# Peptidyl-prolyl cis-trans isomerase (PPIF) in Felis catus [M3XFI8]

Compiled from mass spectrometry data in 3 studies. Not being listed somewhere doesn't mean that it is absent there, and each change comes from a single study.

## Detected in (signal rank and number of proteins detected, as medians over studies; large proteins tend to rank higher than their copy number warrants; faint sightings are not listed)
oocytes | rank 810 of 3200 (1 study)
renal cortex | rank 1200 of 2600 (1 study)
skeletal muscle | rank 1400 of 2100 (1 study)